PA2525 (Probable outer membrane protein), Pseudomonas aeruginosa [Q9I0V8]

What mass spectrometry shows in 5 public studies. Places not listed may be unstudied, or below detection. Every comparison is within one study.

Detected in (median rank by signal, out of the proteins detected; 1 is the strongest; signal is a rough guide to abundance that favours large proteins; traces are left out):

- cultured cells (Pseudomonas aeruginosa with Pseudomonas phage WCHPA-P1): rank 1600 of 3400 (1 study)
- cultured cells: rank 2200 of 3900 (3 studies, 1400 to 2500)

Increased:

- carbenicillin (4 h) vs untreated 4 h control [Pseudomonas aeruginosa clinical isolate LESB58 grown in cation-adjusted Mueller-Hinton broth]: 5.1× (n=4)